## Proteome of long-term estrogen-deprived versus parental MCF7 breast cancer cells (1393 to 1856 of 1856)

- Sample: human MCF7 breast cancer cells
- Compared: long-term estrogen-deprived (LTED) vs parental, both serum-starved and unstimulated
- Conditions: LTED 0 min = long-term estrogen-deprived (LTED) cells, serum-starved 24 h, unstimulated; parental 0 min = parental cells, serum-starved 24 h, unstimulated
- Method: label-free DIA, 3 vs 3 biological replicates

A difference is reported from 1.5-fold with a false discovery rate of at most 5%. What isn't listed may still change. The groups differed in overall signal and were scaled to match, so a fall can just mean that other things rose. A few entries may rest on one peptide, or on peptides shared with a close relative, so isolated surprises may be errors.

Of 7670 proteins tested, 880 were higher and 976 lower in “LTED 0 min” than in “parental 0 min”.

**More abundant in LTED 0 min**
gene	accession	fold_change
PRKRIP1	Q9H875	1.7-fold
GCHFR	P30047	1.7-fold
FOXA2	Q9Y261	1.7-fold
LRBA	P50851	1.7-fold
TMEM41B	Q5BJD5	1.7-fold
SNUPN	O95149	1.7-fold
TALDO1	P37837	1.7-fold
DNAAF2	Q9NVR5	1.7-fold
PPP1R2	P41236	1.7-fold
GUK1	Q16774	1.7-fold
HTATSF1	O43719	1.7-fold
STX18	Q9P2W9	1.7-fold
SP3	Q02447	1.7-fold
UHRF1	Q96T88	1.7-fold
TMT1A	Q9H8H3	1.7-fold
ACAT2	Q9BWD1	1.7-fold
OSBPL10	Q9BXB5	1.7-fold
PHKB	Q93100	1.7-fold
LPCAT4	Q643R3	1.7-fold
SIRT5	Q9NXA8	1.7-fold
LPIN3	Q9BQK8	1.7-fold
ZNF131	P52739	1.7-fold
NUBPL	Q8TB37	1.7-fold
AIRIM	Q9NX04	1.7-fold
HOOK3	Q86VS8	1.7-fold
SPECC1	Q5M775	1.7-fold
RAB27B	O00194	1.7-fold
GALNT12	Q8IXK2	1.7-fold
ZC3H12A	Q5D1E8	1.7-fold
BCL2L2	Q92843	1.7-fold
PTPN13	Q12923	1.7-fold
SLC4A7	Q9Y6M7	1.7-fold
STEEP1	Q9H5V9	1.7-fold
PLPP6	Q8IY26	1.7-fold
TAB2	Q9NYJ8	1.7-fold
EPB41L5	Q9HCM4	1.7-fold
TEDC1	Q86SX3	1.7-fold
VASP	P50552	1.7-fold
TACC1	O75410	1.7-fold
SETD7	Q8WTS6	1.7-fold
C1orf52	Q8N6N3	1.7-fold
LGALS3	P17931	1.6-fold
GIGYF1	O75420	1.6-fold
UBE2F	Q969M7	1.6-fold
GPAT4	Q86UL3	1.6-fold
ASF1B	Q9NVP2	1.6-fold
TRIOBP	Q9H2D6	1.6-fold
GORASP1	Q9BQQ3	1.6-fold
KBTBD2	Q8IY47	1.6-fold
CDS1	Q92903	1.6-fold
DHFR	P00374	1.6-fold
CHMP4A	Q9BY43	1.6-fold
SLC9A8	Q9Y2E8	1.6-fold
REPS1	Q96D71	1.6-fold
GOLGA3	Q08378	1.6-fold
ASMTL	O95671	1.6-fold
TSR2	Q969E8	1.6-fold
EIF5	P55010	1.6-fold
CRABP2	P29373	1.6-fold
PACS1	Q6VY07	1.6-fold
C19orf47	Q8N9M1	1.6-fold
MINDY1	Q8N5J2	1.6-fold
MYL12B/MYL12A	O14950	1.6-fold
WWC3	Q9ULE0	1.6-fold
PPCDC	Q96CD2	1.6-fold
LMF2	Q9BU23	1.6-fold
HSPA2	P54652	1.6-fold
CASP2	P42575	1.6-fold
H1-10	Q92522	1.6-fold
UCK1	Q9HA47	1.6-fold
SERPINB6	P35237	1.6-fold
SPATS2L	Q9NUQ6	1.6-fold
ZFHX3	Q15911	1.6-fold
CIB1	Q99828	1.6-fold
PKP4	Q99569	1.6-fold
MFSD10	Q14728	1.6-fold
SDSL	Q96GA7	1.6-fold
FBH1	Q8NFZ0	1.6-fold
RBCK1	Q9BYM8	1.6-fold
NQO1	P15559	1.6-fold
ZBTB14	O43829	1.6-fold
PRDX1	Q06830	1.6-fold
TBC1D30	Q9Y2I9	1.6-fold
TRIP4	Q15650	1.6-fold
COPG1	Q9Y678	1.6-fold
IRAK4	Q9NWZ3	1.6-fold
SYNJ2BP	P57105	1.6-fold
RIMOC1	A6NDU8	1.6-fold
SLBP	Q14493	1.6-fold
Mgu	P10746	1.6-fold
IFT25	Q9Y547	1.6-fold
LZTFL1	Q9NQ48	1.6-fold
ANKIB1	Q9P2G1	1.6-fold
WDR48	Q8TAF3	1.6-fold
FAM83G	A6ND36	1.6-fold
ADD3	Q9UEY8	1.6-fold
MGAT5	Q09328	1.6-fold
ATP7A	Q04656	1.6-fold
CASP7	P55210	1.6-fold
SCFD1	Q8WVM8	1.6-fold
TPRG1L	Q5T0D9	1.6-fold
ACOX3	O15254	1.6-fold
CUL7	Q14999	1.6-fold
GGPS1	O95749	1.6-fold
MROH1	Q8NDA8	1.6-fold
ABCC3	O15438	1.6-fold
CLIC1	O00299	1.6-fold
DNAJC21	Q5F1R6	1.6-fold
SLC35A1	P78382	1.6-fold
ADAM10	O14672	1.6-fold
GAR1	Q9NY12	1.6-fold
GPC1	P35052	1.6-fold
GMFB	P60983	1.6-fold
DOLPP1	Q86YN1	1.6-fold
B3GLCT	Q6Y288	1.6-fold
PPIL3	Q9H2H8	1.6-fold
KIFC1	Q9BW19	1.6-fold
UBE2V2	Q15819	1.6-fold
CARMIL1	Q5VZK9	1.6-fold
HEATR5A	Q86XA9	1.6-fold
NDOR1	Q9UHB4	1.6-fold
NAT1	P18440	1.6-fold
UBA5	Q9GZZ9	1.6-fold
LIN7C	Q9NUP9	1.6-fold
DOCK5	Q9H7D0	1.6-fold
POLR1B	Q9H9Y6	1.6-fold
CBS	P35520	1.6-fold
TSC22D2	O75157	1.6-fold
PSPH	P78330	1.6-fold
RGS3	P49796	1.6-fold
STX5	Q13190	1.6-fold
NUSAP1	Q9BXS6	1.6-fold
ECH1	Q13011	1.6-fold
FAM111B	Q6SJ93	1.6-fold
SDR39U1	Q9NRG7	1.6-fold
SMG9	Q9H0W8	1.6-fold
LRATD2	Q96KN1	1.6-fold
DDT	P30046	1.6-fold
SLC30A9	Q6PML9	1.6-fold
MICOS10	Q5TGZ0	1.6-fold
ANP32A	P39687	1.6-fold
USP25	Q9UHP3	1.6-fold
GSR	P00390	1.6-fold
ITPRID2	P28290	1.6-fold
FAM8A1	Q9UBU6	1.6-fold
SMYD3	Q9H7B4	1.6-fold
SRPRA	P08240	1.6-fold
MPI	P34949	1.6-fold
BARD1	Q99728	1.6-fold
LPP	Q93052	1.6-fold
MAPK9	P45984	1.6-fold
NAPA	P54920	1.6-fold
EEF1AKMT1	Q8WVE0	1.6-fold
RAB5B	P61020	1.6-fold
NIBAN2	Q96TA1	1.6-fold
ARHGAP18	Q8N392	1.6-fold
TGFBR1	P36897	1.6-fold
SSNA1	O43805	1.6-fold
NANP	Q8TBE9	1.6-fold
UFL1	O94874	1.6-fold
MAP2K1	Q02750	1.6-fold
ASAH1	Q13510	1.6-fold
SLC25A40	Q8TBP6	1.6-fold
MGAT2	Q10469	1.6-fold
MORF4L2	Q15014	1.6-fold
MTHFR	P42898	1.6-fold
CZIB	Q9NWV4	1.6-fold
PLAA	Q9Y263	1.6-fold
TMCO1	Q9UM00	1.6-fold
ALKBH4	Q9NXW9	1.6-fold
UPF3B	Q9BZI7	1.6-fold
MEPCE	Q7L2J0	1.6-fold
PHF6	Q8IWS0	1.6-fold
REEP4	Q9H6H4	1.6-fold
TRIM24	O15164	1.6-fold
ULK3	Q6PHR2	1.6-fold
H1-5	P16401	1.6-fold
DNTTIP1	Q9H147	1.6-fold
DUT	P33316	1.6-fold
MAGED2	Q9UNF1	1.5-fold
GEMIN2	O14893	1.5-fold
ORC6	Q9Y5N6	1.5-fold
STRN3	Q13033	1.5-fold
RPP25L	Q8N5L8	1.5-fold
RAB6A	P20340	1.5-fold
PLD3	Q8IV08	1.5-fold
KIF23	Q02241	1.5-fold
CAPN7	Q9Y6W3	1.5-fold
NR3C1	P04150	1.5-fold
MMADHC	Q9H3L0	1.5-fold
SEC22A	Q96IW7	1.5-fold
EIF3C	Q99613	1.5-fold
SIGIRR	Q6IA17	1.5-fold
MIA2	Q96PC5	1.5-fold
RABEP2	Q9H5N1	1.5-fold
DTYMK	P23919	1.5-fold
SLC9A6	Q92581	1.5-fold
WDR24	Q96S15	1.5-fold
CRLF3	Q8IUI8	1.5-fold
ARFGEF1	Q9Y6D6	1.5-fold
CDK2	P24941	1.5-fold
PLEKHG3	A1L390	1.5-fold
CALM1/CALM2/CALM3	P0DP23	1.5-fold
RETSAT	Q6NUM9	1.5-fold
PDE4DIP	Q5VU43	1.5-fold
MBOAT7	Q96N66	1.5-fold
BLOC1S3	Q6QNY0	1.5-fold
BUD31	P41223	1.5-fold
GSS	P48637	1.5-fold
TSPAN14	Q8NG11	1.5-fold
CCNDBP1	O95273	1.5-fold
EXOC6B	Q9Y2D4	1.5-fold
DYNC1LI1	Q9Y6G9	1.5-fold
IRF2BP2	Q7Z5L9	1.5-fold
PANK1	Q8TE04	1.5-fold
UBE2A	P49459	1.5-fold
ATP1B3	P54709	1.5-fold
NCL	P19338	1.5-fold
AARS1	P49588	1.5-fold
MGST2	Q99735	1.5-fold
CBX5	P45973	1.5-fold
HNRNPD	Q14103	1.5-fold
RAF1	P04049	1.5-fold
DYRK1A	Q13627	1.5-fold
UBR7	Q8N806	1.5-fold
RAB9A	P51151	1.5-fold
PLCH1	Q4KWH8	1.5-fold
TRAF7	Q6Q0C0	1.5-fold
PSMC6	P62333	1.5-fold
SPECC1L	Q69YQ0	1.5-fold
LLGL2	Q6P1M3	1.5-fold
ATP2C2	O75185	1.5-fold
SH2D4A	Q9H788	1.5-fold
PIP4P1	Q86T03	1.5-fold
PRDX2	P32119	1.5-fold
RRM1	P23921	1.5-fold
MMUT	P22033	1.5-fold
PDS5B	Q9NTI5	1.5-fold
ATP11C	Q8NB49	1.5-fold
LBR	Q14739	1.5-fold
ERGIC1	Q969X5	1.5-fold
RINT1	Q6NUQ1	1.5-fold
RAB11B	Q15907	1.5-fold
IKBKG	Q9Y6K9	1.5-fold
ZNF706	Q9Y5V0	1.5-fold
C2CD2L	O14523	1.5-fold
GLT8D1	Q68CQ7	1.5-fold
TOP2A	P11388	1.5-fold
PTPN9	P43378	1.5-fold
PDCD6IP	Q8WUM4	1.5-fold
ZNF579	Q8NAF0	1.5-fold
MND1	Q9BWT6	1.5-fold
TCEAL3	Q969E4	1.5-fold
USP24	Q9UPU5	1.5-fold
RAB33B	Q9H082	1.5-fold

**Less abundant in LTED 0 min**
symbol	accession	fold_change
TAX1BP3	O14907	1.7-fold
WDR41	Q9HAD4	1.7-fold
SLC29A1	Q99808	1.7-fold
PYURF	Q96I23	1.7-fold
WBP4	O75554	1.7-fold
CBR4	Q8N4T8	1.7-fold
DDX20	Q9UHI6	1.7-fold
FPGT	O14772	1.7-fold
DHX29	Q7Z478	1.6-fold
PHB2	Q99623	1.6-fold
SLCO4C1	Q6ZQN7	1.6-fold
NCSTN	Q92542	1.6-fold
WDR55	Q9H6Y2	1.6-fold
DNAAF5	Q86Y56	1.6-fold
KRT18	P05783	1.6-fold
TM9SF2	Q99805	1.6-fold
PBXIP1	Q96AQ6	1.6-fold
PDIA6	Q15084	1.6-fold
MTCL2	O94964	1.6-fold
TDRKH	Q9Y2W6	1.6-fold
BCL2L11	O43521	1.6-fold
DDX52	Q9Y2R4	1.6-fold
SELENOF	O60613	1.6-fold
PDCD11	Q14690	1.6-fold
MRPL28	Q13084	1.6-fold
RRP15	Q9Y3B9	1.6-fold
VPS25	Q9BRG1	1.6-fold
SFXN2	Q96NB2	1.6-fold
DDAH1	O94760	1.6-fold
GEMIN4	P57678	1.6-fold
SLX9	Q9NSI2	1.6-fold
MYCBP	Q99417	1.6-fold
TBL2	Q9Y4P3	1.6-fold
KDSR	Q06136	1.6-fold
TCTN3	Q6NUS6	1.6-fold
SFXN4	Q6P4A7	1.6-fold
ZMYM2	Q9UBW7	1.6-fold
CDK5	Q00535	1.6-fold
TFRC	P02786	1.6-fold
HADHB	P55084	1.6-fold
PIK3C3	Q8NEB9	1.6-fold
PUS1	Q9Y606	1.6-fold
PLEKHA6	Q9Y2H5	1.6-fold
PTGR1	Q14914	1.6-fold
SCARB1	Q8WTV0	1.6-fold
FBXL19	Q6PCT2	1.6-fold
PRPF18	Q99633	1.6-fold
DNLZ	Q5SXM8	1.6-fold
APOL2	Q9BQE5	1.6-fold
CHCHD2	Q9Y6H1	1.6-fold
INO80B	Q9C086	1.6-fold
LANCL2	Q9NS86	1.6-fold
MOGS	Q13724	1.6-fold
MYOF	Q9NZM1	1.6-fold
KLHDC4	Q8TBB5	1.6-fold
AATF	Q9NY61	1.6-fold
M6PR	P20645	1.6-fold
PARP1	P09874	1.6-fold
USP5	P45974	1.6-fold
SEZ6L2	Q6UXD5	1.6-fold
RFK	Q969G6	1.6-fold
MRPL11	Q9Y3B7	1.6-fold
SMG5	Q9UPR3	1.6-fold
PRPF38B	Q5VTL8	1.6-fold
NFU1	Q9UMS0	1.6-fold
PHB1	P35232	1.6-fold
GSTM3	P21266	1.6-fold
OSBPL1A	Q9BXW6	1.6-fold
DNASE2	O00115	1.6-fold
FNTB	P49356	1.6-fold
ZNF24	P17028	1.6-fold
PEX19	P40855	1.6-fold
PLXNB2	O15031	1.6-fold
LMAN1	P49257	1.6-fold
RUSC1	Q9BVN2	1.6-fold
SPAG7	O75391	1.6-fold
DNM1L	O00429	1.6-fold
MRPL23	Q16540	1.6-fold
DIMT1	Q9UNQ2	1.6-fold
POLR3A	O14802	1.6-fold
MED9	Q9NWA0	1.6-fold
MAGOHB	Q96A72	1.6-fold
UQCRFS1	P47985	1.6-fold
HSPB1	P04792	1.6-fold
FREM2	Q5SZK8	1.6-fold
TRAPPC6A	O75865	1.6-fold
UBAP1	Q9NZ09	1.6-fold
MPRIP	Q6WCQ1	1.6-fold
SS18	Q15532	1.6-fold
GAA	P10253	1.6-fold
MRPS35	P82673	1.6-fold
INTS3	Q68E01	1.6-fold
DNAJB6	O75190	1.6-fold
CAT	P04040	1.6-fold
IPO11	Q9UI26	1.6-fold
DAG1	Q14118	1.6-fold
COX5A	P20674	1.6-fold
ISYNA1	Q9NPH2	1.6-fold
ERGIC3	Q9Y282	1.6-fold
GRHPR	Q9UBQ7	1.6-fold
UBAP2L	Q14157	1.6-fold
SUGP1	Q8IWZ8	1.6-fold
MIX23	Q4VC31	1.6-fold
MSRB2	Q9Y3D2	1.6-fold
HELZ2	Q9BYK8	1.6-fold
CHD4	Q14839	1.6-fold
DAP3	P51398	1.6-fold
INTS7	Q9NVH2	1.6-fold
PSME1	Q06323	1.6-fold
REPIN1	Q9BWE0	1.6-fold
MRPS23	Q9Y3D9	1.6-fold
ABCE1	P61221	1.6-fold
CHD1L	Q86WJ1	1.6-fold
ALDH3A2	P51648	1.6-fold
MCRIP2	Q9BUT9	1.6-fold
URB1	O60287	1.6-fold
MRPL24	Q96A35	1.6-fold
ATP6V1G1	O75348	1.6-fold
UTP15	Q8TED0	1.6-fold
ANKRD39	Q53RE8	1.6-fold
GTF2I	P78347	1.6-fold
KRT8	P05787	1.6-fold
TXNDC17	Q9BRA2	1.6-fold
EPN2	O95208	1.6-fold
ARMH3	Q5T2E6	1.6-fold
EPCAM	P16422	1.6-fold
POLR3B	Q9NW08	1.6-fold
MRPS2	Q9Y399	1.6-fold
S100A13	Q99584	1.6-fold
FOXK1	P85037	1.6-fold
CTDP1	Q9Y5B0	1.6-fold
NOTCH3	Q9UM47	1.6-fold
PPP4R3B	Q5MIZ7	1.6-fold
INTS2	Q9H0H0	1.6-fold
GOSR2	O14653	1.6-fold
HAX1	O00165	1.5-fold
UTP3	Q9NQZ2	1.5-fold
METTL1	Q9UBP6	1.5-fold
KARS1	Q15046	1.5-fold
TJP3	O95049	1.5-fold
MPHOSPH10	O00566	1.5-fold
EIF2D	P41214	1.5-fold
NOL10	Q9BSC4	1.5-fold
SHC1	P29353	1.5-fold
OGFOD1	Q8N543	1.5-fold
DUS1L	Q6P1R4	1.5-fold
MRPL54	Q6P161	1.5-fold
WDR47	O94967	1.5-fold
MRPL16	Q9NX20	1.5-fold
SEC23B	Q15437	1.5-fold
SMYD5	Q6GMV2	1.5-fold
MOCS3	O95396	1.5-fold
TANC2	Q9HCD6	1.5-fold
COA6	Q5JTJ3	1.5-fold
IRF6	O14896	1.5-fold
HEATR3	Q7Z4Q2	1.5-fold
MRPL10	Q7Z7H8	1.5-fold
TXNDC15	Q96J42	1.5-fold
NTAN1	Q96AB6	1.5-fold
MRS2	Q9HD23	1.5-fold
BPTF	Q12830	1.5-fold
LCLAT1	Q6UWP7	1.5-fold
LIMD1	Q9UGP4	1.5-fold
TARS2	Q9BW92	1.5-fold
CLPB	Q9H078	1.5-fold
AK6	Q9Y3D8	1.5-fold
FTSJ3	Q8IY81	1.5-fold
TIMM21	Q9BVV7	1.5-fold
SUN1	O94901	1.5-fold
P4HA1	P13674	1.5-fold
URB2	Q14146	1.5-fold
NLN	Q9BYT8	1.5-fold
SPAST	Q9UBP0	1.5-fold
KMT2B	Q9UMN6	1.5-fold
TAF9	Q16594	1.5-fold
SDAD1	Q9NVU7	1.5-fold
FCHO2	Q0JRZ9	1.5-fold
DDX10	Q13206	1.5-fold
PEX16	Q9Y5Y5	1.5-fold
ING3	Q9NXR8	1.5-fold
EEF1G	P26641	1.5-fold
PPOX	P50336	1.5-fold
MRPL17	Q9NRX2	1.5-fold
DIPK2A	Q8NDZ4	1.5-fold
BORCS5	Q969J3	1.5-fold
FLNB	O75369	1.5-fold
ALDH1B1	P30837	1.5-fold
EXD2	Q9NVH0	1.5-fold
GSN	P06396	1.5-fold
DDX51	Q8N8A6	1.5-fold
TCOF1	Q13428	1.5-fold
CAMSAP3	Q9P1Y5	1.5-fold
FBXL18	Q96ME1	1.5-fold
ACAD10	Q6JQN1	1.5-fold
ABCF2	Q9UG63	1.5-fold
RIOX2	Q8IUF8	1.5-fold
ATL2	Q8NHH9	1.5-fold
CTSC	P53634	1.5-fold
TFAM	Q00059	1.5-fold
CST3	P01034	1.5-fold
LMAN2	Q12907	1.5-fold
METTL16	Q86W50	1.5-fold
PSME2	Q9UL46	1.5-fold
MRPL3	P09001	1.5-fold
DHX37	Q8IY37	1.5-fold
ISCU	Q9H1K1	1.5-fold
EEF1B2	P24534	1.5-fold
WDR43	Q15061	1.5-fold
MRPS24	Q96EL2	1.5-fold